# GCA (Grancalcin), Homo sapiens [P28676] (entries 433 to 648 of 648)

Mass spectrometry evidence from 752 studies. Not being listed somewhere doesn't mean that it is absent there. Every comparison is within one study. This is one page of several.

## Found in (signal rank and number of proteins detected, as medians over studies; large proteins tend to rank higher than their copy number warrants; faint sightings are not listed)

* cervical squamous cell carcinoma cells  #4100 of 6300 (1 study)
* iPSC-derived neural cells  #4700 of 8300 (1 study)
* THP-1 macrophages (Homo sapiens with Vaccinia virus)  #4400 of 7200 (1 study)
* SIG-M5 cells  #3900 of 5800 (1 study)
* A-498 cells  #4400 of 7400 (1 study)
* HAP1 cells  #4700 of 8100 (4 studies, 4100 to 4900)
* iPSC-derived neuronal cells  #4600 of 7600 (1 study)
* NCI-H2030 cells  #4200 of 6200 (1 study)
* hippocampal graft (Homo sapiens with Mus musculus)  #4600 of 7600 (1 study)
* SEM cells  #4800 of 8100 (1 study)
* SK-MEL-28 cells  #5600 of 11000 (1 study)
* VL-17A cells  #4200 of 6100 (1 study)
* organotypic epidermis  #4400 of 6700 (1 study)
* cultured cancer cells  #4900 of 8300 (1 study)
* U1 cells (Homo sapiens with Human immunodeficiency virus 1)  #4300 of 6400 (1 study)
* endothelial colony forming cells  #5000 of 8300 (1 study)
* U-87 MG cells  #4700 of 7400 (1 study)
* articular chondrocytes  #4800 of 7200 (1 study)
* SK-MEL-147 cells  #5100 of 8000 (1 study)
* PANC-1 cells  #5200 of 8200 (2 studies, 5000 to 5500)
* LM2 cells  #5000 of 7400 (1 study)
* Huh7 cells (Homo sapiens with Severe acute respiratory syndrome coronavirus 2)  #5200 of 7600 (1 study)
* KYSE-270 cells  #5500 of 8300 (1 study)
* glioma stem cells  #5600 of 8500 (2 studies, 4600 to 6600)
* 1321N1 cells  #6300 of 11000 (1 study)
* prefrontal cortex  #5700 of 8500 (1 study)
* LPS141 cells  #5700 of 8200 (1 study)

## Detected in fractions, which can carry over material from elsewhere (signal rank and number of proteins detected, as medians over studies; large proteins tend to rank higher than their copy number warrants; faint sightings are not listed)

* salivary pellicle, 3-min pellicle  #61 of 440 (1 study)
* neutrophils, cytosol  #110 of 980 (2 studies, 110 to 120)
* saliva, extracellular vesicles  #130 of 900 (2 studies, 110 to 150)
* wound fluid, peptide fraction (<30 kDa filtrate)  #140 of 840 (1 study)
* neutrophils, neutrophil extracellular traps  #180 of 640 (1 study)
* ascites, extracellular vesicles  #480 of 2900 (1 study)
* PLB-985 cells, extracellular vesicles  #410 of 1500 (1 study)
* PLB-985 cells, extracellular vesicles (Homo sapiens with Aspergillus fumigatus)  #430 of 1500 (1 study)
* PC-3 cells, extracellular vesicles  #740 of 3600 (1 study)
* lung, soluble fraction  #600 of 2300 (1 study)
* blood plasma, depleted of abundant proteins  #610 of 2200 (1 study)
* white matter, extracellular vesicles  #1000 of 3500 (1 study)

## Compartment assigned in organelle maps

* cytosol  U2OS cells, HEK293 cells
* cytosol, including cytoskeleton  U251 cells
* cytoplasm  liver

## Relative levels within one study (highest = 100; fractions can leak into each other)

* prostate cancer cell lines 100, haematopoietic and lymphoid cancer cell lines 98, large intestine cancer cell lines 76, biliary tract cancer cell lines 71, down to soft tissue cancer cell lines 11
* MCF7 cells 100, LCC2 cells 66, HCC70 cells 43, SK-BR-3 cells 37, down to BT-549 cells 13
* MCF7 cells 100, HCC38 cells 56, T47D cells 54, HCC1419 cells 48, down to SUM149PT cells 21
* MDA-MB-453 cells 100, MDA-MB-468 cells 86, HCC1937 cells 85, SUM185PE cells 63, down to BT-549 cells 39
* Kupffer cells 100
* embryonic stem cells 100, embryoid bodies 95, foreskin fibroblasts 30
* embryonic stem cells 100, embryoid bodies 94, foreskin fibroblasts 43
* SKM-1 cells 100, PLB-985 cells 62, ME-1 cells 56, SET-2 cells 43, down to MM6 cells 7
* SK-MEL-1 cells 100, SH-4 cells 83, G-361 cells 70, SK-MEL-3 cells 41, down to A375 cells 33
* HAL-01 cells 100, COG-LL-394h cells 85, COG-LL-355h cells 73, CCRF-SB cells 66, down to ALL-PO cells 19
* COR-L24 cells 100, TT cells 50, KYSE-270 cells 23, SU.86.86 cells 15
* embryonic stem cells 100
* induced pluripotent stem cells 100, iPSC-derived endothelial cells 37
* HEK293T cells 100, SK-N-AS cells 21, Jurkat cells 21, CAL-33 cells 1
* vertebra 100, pelvis 72, skull 41
* stromal vascular fraction 100, white adipose tissue 23, adipocytes 12
* SNU-182 cells 100, HuH-1 cells 72, Hep3B cells 64, Huh7 cells 53, down to HuH-6 cells 1
* MCF7 cells 100, A431 cells 40, SK-MEL-2 cells 24, Jurkat cells 20, down to LPS141 cells 9
* Panc 10.05 cells 100, HPAC cells 86, SW1990 cells 53, AsPC-1 cells 23, down to PANC-1 cells 15
* MCF7 cells 100, HEK293 cells 95, LNCaP cells 50, HepG2 cells 44, down to RKO cells 7
* SNU-182 cells 100, HuH-1 cells 72, Hep3B cells 64, Huh7 cells 53, down to Huh-6 cells 1
* bone marrow reticulocytes 100, reticulocytes 24
* gastric tumor stroma 100, gastric tumor tissue immune cells 52, gastric tumor tissue 37
* fractions of neural stem cells: cytosol 100, whole 88, nucleus 23
* MOLM-16 cells 100, NOMO-1 cells 75, K562 cells 8
* fractions of MDA-MB-231 cells: small extracellular vesicles 100, blebbisomes 74, large extracellular vesicles 70, motile vesicles 49

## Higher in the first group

* Crohn's disease affected area vs control, in ascending colon biopsies from pediatric patients: 2.7× (n=32)
* ulcerative colitis affected area vs control, in ascending colon biopsies from pediatric patients: 3.1× (n=30)
* SARS-CoV-2 infection vs mock, in primary human brain astrocytes cultured from healthy cortical tissue: 1.4× (n=3)
* 7 days storage vs immediate processing, citrate tube, in large extracellular vesicles isolated from blood plasma of healthy adults: 410× (n=3)
* bone marrow (immature) reticulocytes vs circulating reticulocytes, in human bone marrow reticulocytes vs human circulating reticulocytes isolated from peripheral blood: 3.6× (n=4)
* SARS-CoV-2 infection (24 h) vs mock, in human Calu-3 cells: 1.6× (n=3)
* hESC-macrophage engraftment vs no macrophages, day 3, in engineered cardiac microtissues from human embryonic stem cell-derived cardiomyocytes and fibroblasts: 1.5× (n=7)
* 48 h after BCR stimulation vs before stimulation, in primary chronic lymphocytic leukemia B cells from peripheral blood of patients, cultured ex vivo: 1.6× (n=6)
* inflamed Crohn's disease vs non-IBD control, in colon mucosa from surgical resections of humans: 1.6× (n=8)
* colorectal adenocarcinoma vs matched benign colonic mucosa, in colorectal adenocarcinoma tissue of colorectal cancer patients vs colonic mucosa of colorectal cancer patients: 1.9× (n=15)
* 14 days of differentiation (PBS) vs undifferentiated, in human neural stem cells differentiated in culture for 14 days vs human neural stem cells in culture: 1.6× (n=3)
* toxic epidermal necrolysis vs healthy skin, in pan-cytokeratin-positive keratinocytes laser-microdissected from FFPE skin biopsies of people: 1.7× (n=5)
* 5 µM DDI199 (48 h) vs untreated, in patient-derived GNS166 glioma stem cells: 7.5× (n=3)
* 5 µM FRB44 vs untreated, in patient-derived GNS166 glioma stem cells cultured as adherent neural stem cell cultures: 2.3× (n=4)
* 5 µM FRB56 vs untreated, in patient-derived GNS166 glioma stem cells cultured as adherent neural stem cell cultures: 2.6× (n=4)
* heat shock vs control, in crude chromatin fraction of human HEK293 cells: 7.1× (n=3)
* NDUFB10 knockout vs wild type, in human HEK293T cells: 1.6× (n=3)
* 10-fold excess cysteine vs complete medium (24 h), in human HEK293T cells: 1.6× (n=4)
* venetoclax-azacitidine resistant subline vs parental, in human HL-60 acute myeloid leukemia cells: 2× (n=4)
* ATRA (10 µM, 72 h) vs no ATRA, wild type, in human HL-60 cells: 1.9× (n=2)
* ulcer edge vs paired non-involved tissue, in ileal biopsies from patients with Crohn's disease: 1.6× (n=8)
* day 2 vs day 0 of neuronal differentiation, in H9 human embryonic stem cells differentiating into induced neurons by NGN2 induction: 1.4× (n=2)
* day 4 vs day 0 of neuronal differentiation, in H9 human embryonic stem cells differentiating into induced neurons by NGN2 induction: 1.5× (n=2)
* day 6 vs day 0 of neuronal differentiation, in H9 human embryonic stem cells differentiating into induced neurons by NGN2 induction: 1.3× (n=2)
* day 8 vs day 0 of neuronal differentiation, in H9 human embryonic stem cells differentiating into induced neurons by NGN2 induction: 1.3× (n=2); this study has 3 more such comparisons
* iPSC 201B7 vs parental dermal fibroblasts, in human induced pluripotent stem cells 201B7 vs human dermal fibroblasts HDF1388 in culture: 5.5× (n=3)
* aneurysm tissue without thrombus vs control aorta, in infrarenal abdominal aorta tissue from human adults: 5.8× (n=5)
* Crohn's disease vs healthy control, in intestinal biopsies (ileum or colon) from newly diagnosed, treatment-naive patients and healthy controls: 3.2× (n=67)
* lymphocyte-rich hepatocellular carcinoma vs adjacent normal tissue, in formalin-fixed paraffin-embedded liver tissue from patients with hepatocellular carcinoma: 2.2× (n=13)
* LNCaP prostate cancer cells vs benign RWPE-1 cells, both in MEM, in human LNCaP prostate cancer cells vs human RWPE-1 benign prostate epithelial cells: 1.5× (n=3)
* day 15 of differentiation vs day 0, wild type, in human LUHMES cells differentiated towards neurons in culture: 2.2× (n=3)
* idiopathic pulmonary fibrosis vs non-ILD control, in insoluble ECM fraction of human lung tissue: 9.2× (n=5)
* fibrotic uninvolved airways vs non-fibrotic control airways, in airway cells laser-microdissected from human lung tissue sections: 3× (n=6)
* fibrotic honeycomb airways vs non-fibrotic control airways, in airway cells laser-microdissected from human lung tissue sections: 3× (n=6)
* 3T3-L1A-derived extracellular vesicles (2 µg/ml, 48 h) vs untreated, in human MCF-7 breast cancer cells: 1.8× (n=9)
* formalin-fixed paraffin-embedded vs fresh frozen preservation, in WHO grade I meningioma tumour tissue from patients: 1.9× (n=8)
* M1 polarization (LPS + IFN-gamma) vs M2 polarization (IL-4 + IL-13), in in vitro polarized macrophages derived from blood monocytes of healthy donors: 1.5× (n=3)
* RMC-7977 (168 h) vs DMSO, in human PANC-1 pancreatic cancer cells: 2.5× (n=3)
* acinar cell carcinoma vs normal, in formalin-fixed paraffin-embedded pancreas tissue from people: 2.1× (n=9)
* pancreatoblastoma vs normal, in formalin-fixed paraffin-embedded pancreas tissue from people: 2.1× (n=9)
* pancreatic ductal adenocarcinoma vs normal, in formalin-fixed paraffin-embedded pancreas tissue from people: 1.7× (n=9)
* ZNF217 knockout vs wild type, in human RC-K8 lymphoma cell clones: 2× (n=4)
* day 3 vs day 0 of neuronal induction, 2D culture, in human ReNcell neural stem cells differentiated into neurons: 2.3× (n=2)
* day 8 vs day 0 of neuronal induction, 2D culture, in human ReNcell neural stem cells differentiated into neurons: 3.4× (n=2)
* day 18 vs day 0 of neuronal induction, 2D culture, in human ReNcell neural stem cells differentiated into neurons: 2.9× (n=2)
* day 3 vs day 0 of neuronal induction, 3D culture, in human ReNcell neural stem cells differentiated into neurons: 1.7× (n=2); this study has 2 more such comparisons
* differentiated vs undifferentiated, wild type, in human SH-SY5Y neuroblastoma cells: 4.6× (n=3)
* retinoic acid in 3% FBS for 6 days vs undifferentiated, in human SH-SY5Y neuroblastoma cells: 1.6× (n=3)
* retinoic acid then retinoic acid plus TPA in 3% FBS for 6 days vs undifferentiated, in human SH-SY5Y neuroblastoma cells: 1.9× (n=3)
* differentiation for 10 days vs undifferentiated, wild type, in human SH-SY5Y neuroblastoma cells: 2.4× (n=3)
* skin incision vs contralateral non-incised skin, in skin biopsies of human volunteers: 5.5× (n=21)
* 2 days after wounding vs 1 day after wounding, in full-thickness skin biopsies from leg wounds of healthy older adults: 4.5× (n=14)
* 7 days after wounding vs 1 day after wounding, in full-thickness skin biopsies from leg wounds of healthy older adults: 3.6× (n=14)
* periprosthetic joint infection vs non-infectious arthroplasty failure, in sonicate fluid from arthroplasty components removed at revision surgery from people: 25× (n=24)
* MZ1-resistant vs parental, in human SUM159 breast cancer cells: 1.5× (n=4)
* hypoxia vs normoxia, both at pH 7.4, in human SW1222 colorectal cancer cells: 2.1× (n=3)
* day 60 vs day 40, in intact dorsal forebrain-enriched telencephalic organoids grown from human H9 embryonic stem cells: 1.4× (n=3)
* MVA infection (12 h) vs mock-infected (12 h), in PMA-differentiated human THP-1 macrophages: 1.7× (n=2)
* MVA infection with cytosine arabinoside (12 h) vs mock-infected (12 h), in PMA-differentiated human THP-1 macrophages: 1.7× (n=2)
* heat-inactivated MVA (12 h) vs mock-infected (12 h), in PMA-differentiated human THP-1 macrophages: 1.6× (n=2)
* 2% DMSO vs N2B27 medium without DMSO, in human naive pluripotent stem cells differentiated in 2D culture toward trophectoderm: 2.8×
* CKD stage 3 vs healthy controls, in urine of adult people: 10× (n=6)
* CKD stage 5 vs healthy controls, in urine of adult people: 7.7× (n=6)
* reconditioning with whole blood vs decellularized, in tissue-engineered human veins: 3.3× (n=15)
* etoposide-resistant WERI-ETOR vs parental WERI-RB1, in human WERI-RB1 retinoblastoma cells: 1.7× (n=5)

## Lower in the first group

* PTGES3 CRISPRi knockdown vs control sgRNA, in human 22Rv1 prostate cancer cells expressing CRISPRi: 1.5× (n=3)
* Alzheimer's disease vs age-matched controls, in angular gyrus of human brain, sarkosyl-insoluble fraction: 1.5× (n=44)
* osteogenic induction for 14 days vs growth medium (day 0), control shRNA cells, in human ASC/TERT1 adipose-derived mesenchymal stem cells carrying a control shRNA vector: 1.8× (n=3)
* 60 days of differentiation vs undifferentiated stem cells, in human neocortex-derived neuroepithelial stem cell cultures: 1.9× (n=3)
* 90 days of differentiation vs undifferentiated stem cells, in human neocortex-derived neuroepithelial stem cell cultures: 1.6× (n=3)
* 120 days of differentiation vs undifferentiated stem cells, in human neocortex-derived neuroepithelial stem cell cultures: 3.2× (n=2)
* DAP5 shRNA knockdown vs non-targeting shRNA, in human H9 embryonic stem cells grown on Matrigel after passage on mouse feeder fibroblasts: 1.8× (n=4)
* neoplastic parenchyma vs histologically healthy acinar parenchyma, in microdissected parenchymal regions of pancreas from pancreatic ductal adenocarcinoma patients: 1.9× (n=9)
* TM9SF2 knockdown vs non-targeting shRNA control, in human H460 lung cancer cells: 1.6× (n=3)
* NDUFS2 knockout vs wild type, in human HEK293T cells: 2.4× (n=3)
* ATP5PD knockout vs wild type, in human HEK293T cells: 3.6× (n=3)
* narciclasine (24 h) vs DMSO, in human HMC3 microglial cells: 1.9× (n=3)
* day 7 vs day 0 of differentiation, in human imBMEP-A immortalized bone marrow erythroid progenitor cells: 3.3× (n=8)
* replicative senescent vs proliferative, both ATP-supplemented, in NP-40-insoluble fraction of human IMR90 lung fibroblasts: 1.7× (n=4)
* replicative senescence vs proliferative, in human IMR90 lung fibroblasts: 1.7× (n=4)
* replicative senescence vs proliferative, both treated with 8 uM Bortezomib for 4 h, in human IMR90 lung fibroblasts: 1.7× (n=4)
* Ngn2-induced neurons (18 days) vs hiPSCs, in human hiPSC-derived Ngn2-induced neurons vs human hiPSCs: 3.3× (n=2)
* day 40 neurons vs undifferentiated iPSCs, in human iPSC-derived NGN2-induced glial-free excitatory neurons (igNeurons) differentiated from iPSCs: 2.1× (n=3)
* day 14 of neuronal induction vs undifferentiated iPSCs, in human iPSC-derived cells carrying doxycycline-inducible NGN2, cultured feeder-free: 1.7× (n=3)
* iPSC-derived endothelial cells (day 21) vs undifferentiated iPSCs, in human iPSC-derived endothelial cells vs human induced pluripotent stem cells: 2.5× (n=3)
* passage 0 vs day 17 of differentiation, in human induced pluripotent stem cells differentiated into keratinocytes in culture: 2.3× (n=5)
* day 7 of neuronal differentiation vs undifferentiated iPSCs, in human KOLF2.1J iPSCs differentiated into neurons in culture: 2.6× (n=5)
* day 10 of neuronal differentiation vs undifferentiated iPSCs, in human KOLF2.1J iPSCs differentiated into neurons in culture: 1.7× (n=5)
* day 14 of neuronal differentiation vs undifferentiated iPSCs, in human KOLF2.1J iPSCs differentiated into neurons in culture: 1.7× (n=5)
* day 21 of neuronal differentiation vs undifferentiated iPSCs, in human KOLF2.1J iPSCs differentiated into neurons in culture: 1.7× (n=5)
* day 5 vs day 0 of doxycycline-induced NGN3 differentiation, in human NGN3-inducible iPSC-derived neurons (NGN3m line) differentiated in culture: 1.5× (n=3)
* day 4 of differentiation vs day 0 iPSCs, in human Ff-I01 iPSCs differentiated into hepatocyte-like cells in 2D culture: 1.7× (n=2)
* day 7 of differentiation vs day 0 iPSCs, in human Ff-I01 iPSCs differentiated into hepatocyte-like cells in 2D culture: 2.8× (n=3)
* day 9 of differentiation vs day 0 iPSCs, in human Ff-I01 iPSCs differentiated into hepatocyte-like cells in 2D culture: 2.1× (n=3)
* day 11 of differentiation vs day 0 iPSCs, in human Ff-I01 iPSCs differentiated into hepatocyte-like cells in 2D culture: 2.4× (n=3); this study has 3 more such comparisons
* apical-out suspension culture vs Matrigel culture, both in differentiation medium for 6 days, in human jejunal enteroids derived from adult stem cells: 1.5× (n=4)
* chronic BRAF-inhibitor resistant vs parental, both DMSO-treated, in human K029A melanoma cells: 2.7× (n=3)
* LIN28A overexpression vs empty vector, in human K562 cells stably transduced with a lentiviral vector: 1.4× (n=3)
* PUM2 siRNA vs non-targeting siRNA, in human KGN granulosa tumor cells: 1.7× (n=3)
* hepatocellular carcinoma vs intrahepatic cholangiocarcinoma on normal liver, in fresh-frozen tumour tissue from patients with liver or bile duct cancers: 5.2× (n=6)
* M1 macrophages vs monocytes, in monocyte-derived myeloid cells from healthy human blood donors vs monocytes from healthy human blood donors: 4.3× (n=3)
* M2 macrophages vs monocytes, in monocyte-derived myeloid cells from healthy human blood donors vs monocytes from healthy human blood donors: 10× (n=3)
* long-term estrogen-deprived (LTED) vs parental, both serum-starved and unstimulated, in human MCF7 breast cancer cells: 2× (n=3)
* tamoxifen-resistant (TAMR) vs parental, both serum-starved and unstimulated, in human MCF7 breast cancer cells: 1.8× (n=3)
* long-term estrogen-deprived (LTED) cells in their own estrogen-free medium vs parental cells in normal medium, in human MCF7 breast cancer cells: 1.6× (n=3)
* tamoxifen-resistant (TAMR) cells with 4-hydroxytamoxifen vs parental cells in normal medium, in human MCF7 breast cancer cells: 1.6× (n=3)
* long-term estrogen deprivation vs parental regular medium, in human MCF7 breast cancer cells: 1.9× (n=3)
* 500 nM brequinar (7 days) vs DMSO, in human PaTu-8902 pancreatic cancer cells: 1.7× (n=3)
* 500 nM decitabine vs untreated, in human SKOV3-IP1 ovarian cancer cells: 2.4× (n=3)
* leiomyosarcoma vs undifferentiated pleomorphic sarcoma, in formalin-fixed paraffin-embedded soft tissue sarcoma tumours from patients: 1.7× (n=10)
* primary ciliary dyskinesia vs cystic fibrosis before therapy, in sputum of adults and adolescents: 1.7× (n=29)
* PMA-differentiated M0 macrophages vs undifferentiated THP-1 monocytes, in PMA-differentiated human THP-1 macrophages vs human THP-1 cells: 1.6× (n=3)
* temozolomide for 6 days vs untreated, in human U251 glioblastoma cells under continuous temozolomide treatment: 1.5× (n=5)
* temozolomide for 10 days vs untreated, in human U251 glioblastoma cells under continuous temozolomide treatment: 1.6× (n=5)
* laminar shear stress vs static, in human umbilical vein endothelial cells (HUVEC) cultured under flow or static conditions: 2.8× (n=4)
* TBXT-inhibiting DARPin D4 vs control DARPin E3_5, both with non-targeting sgRNA, in human UM-Chor1 chordoma cells expressing Cas9: 1.7× (n=3)
* TBXT-inhibiting DARPin D4 vs control DARPin E3_5, both with IGFBP3 knockout, in human UM-Chor1 chordoma cells expressing Cas9: 1.6× (n=3)

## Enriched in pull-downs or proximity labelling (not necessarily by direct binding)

* APEX2-CFTR WT pull-down vs non-transfected cells, in streptavidin pull-downs of biotinylated proteins from human HEK293 cells: quantified only in APEX2-CFTR WT (n=3)
* APEX2-HspB2 with equimolar HspB3 vs APEX2-NLS control, in streptavidin pull-downs of biotinylated proteins from human HEK293T cells: 2.4× (n=2)
* APEX2-lamin A fusion vs free APEX2, in streptavidin pull-downs of biotinylated proteins from live human HEK293T cells expressing APEX2 constructs: 2.7× (n=4)
* anti-ER pull-down vs rabbit IgG, both Nutlin-treated, in RIME pull-downs from human MCF7 cells: 2.7× (n=4)

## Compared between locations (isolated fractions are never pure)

* primary adipocytes vs stromal vascular fraction, in Homo sapiens: 7.8× lower (n=7)
* density fraction 4 (endo-lysosomal-enriched EVs) vs fraction 1 (plasma membrane-enriched EVs), in extracellular vesicles isolated by density gradient from postmortem brain tissue of individuals with Alzheimer's disease: 2.1× higher (n=8)
* density fraction 7 (mitochondria-enriched EVs) vs fraction 4 (endo-lysosomal-enriched EVs), in extracellular vesicles isolated by density gradient from postmortem brain tissue of individuals with Alzheimer's disease: 3.8× higher (n=8)
* density fraction 8 vs fraction 1, in extracellular vesicles isolated by density gradient from postmortem brain tissue of individuals with Alzheimer's disease: 3.5× higher (n=5)
* immune-enriched vs tumor-enriched cellular neighborhood, in archival FFPE triple-negative breast cancer tissue, laser-microdissected cellular neighborhoods: 6× higher (n=4)
* nucleus vs cytosol, resting cells, in Homo sapiens CD4+ T cells: 4.4× lower (n=3)
* membrane/organelle fraction vs cytosol, resting cells, in Homo sapiens CD4+ T cells: 2.7× lower (n=3)
* cortical plate vs ventricular zone, in microdissected layers of human developing neocortex: 2.1× lower (n=4, technical repeats)
* embryonic stem cells vs foreskin fibroblasts, in Homo sapiens: quantified only in hESCs (n=3)
* foreskin fibroblasts vs H9 embryonic stem cells, in Homo sapiens: 3.3× lower (n=3)
* foreskin fibroblasts vs HS980 embryonic stem cells, in Homo sapiens: 2.3× lower (n=3)
* tumor cell regions vs cancer-associated fibroblast regions, in Homo sapiens: 2.3× lower (n=3)
* nuclear fraction vs cytoplasmic fraction, in Homo sapiens HEK293F cells: 2.8× lower (n=4)
* HepG2 cells vs PH5CH hepatocytes, in Homo sapiens: 2.1× higher (n=3)
* HUVECs vs iPSCs, in Homo sapiens: quantified only in iPSC (n=3)
* hiPS cells vs HEK293 cells, both carrying inducible KRAB-dCas9, in Homo sapiens: 5.4× higher (n=3)
* low-density vs normal-density neutrophils, both from G-CSF-treated donors, in Homo sapiens: 2.1× lower (n=6)
* MoVes vs small EVs, in extracellular vesicles from human MDA-MB-231 breast cancer cells: 1.9× lower (n=3)
* nucleus vs whole cell input, in human neural stem cells: 3.9× lower (n=4)
* nucleus vs cytosol, in human neural stem cells: 4.4× lower (n=4)
* hSYN1::dTomato+ neurons vs SOX2::EGFP+ progenitors at day 60, in Homo sapiens: 1.7× lower (n=3)
* hSYN1::dTomato+ neurons vs SOX2::EGFP+ progenitors at day 90, in Homo sapiens: 1.8× lower (n=3)
* hSYN1::dTomato+ neurons vs SOX2::EGFP+ progenitors at day 120, in Homo sapiens: 1.7× lower (n=3)
* skull vs pelvis, in Homo sapiens: 1.8× lower (n=15)
* skull vs vertebra, in Homo sapiens: 2.4× lower (n=15)
* whole adipose tissue vs stromal vascular fraction, in Homo sapiens: 4.2× lower (n=7)
* white matter vs cortex in control brain, in laser-microdissected formalin-fixed post-mortem human brain tissue: 2.8× higher (n=3)